**Burkholderia cenocepacia BCAL1657 (Ribose transport system, substrate-binding protein)**

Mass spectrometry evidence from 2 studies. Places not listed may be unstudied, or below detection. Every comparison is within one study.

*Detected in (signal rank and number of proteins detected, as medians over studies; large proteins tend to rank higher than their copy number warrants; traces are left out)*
- cultured cells  no. 190 of 2200 (2 studies, 33 to 340)

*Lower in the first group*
- pglL deletion vs wild type — Burkholderia cenocepacia K56-2 whole cells grown in LB — 1.6× (n=5)
- OGC deletion vs wild type — Burkholderia cenocepacia K56-2 whole cells grown in LB — 2.1× (n=5)
- pglL and OGC double deletion vs wild type — Burkholderia cenocepacia K56-2 whole cells grown in LB — 1.9× (n=5)